## Homo sapiens B3KQT9, Protein disulfide-isomerase

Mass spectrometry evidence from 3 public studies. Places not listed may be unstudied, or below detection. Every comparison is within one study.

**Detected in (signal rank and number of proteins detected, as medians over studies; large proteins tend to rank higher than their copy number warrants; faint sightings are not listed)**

gingival fibroblasts (Homo sapiens with Human alphaherpesvirus 1) [#85 of 5200 (1 study)]
vagina (microbial community with Homo sapiens) [#240 of 520 (1 study)]

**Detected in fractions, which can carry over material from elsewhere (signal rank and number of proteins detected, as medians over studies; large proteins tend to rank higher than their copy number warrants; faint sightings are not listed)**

Man-13 embryonic stem cells, culture medium [#230 of 2300 (1 study)]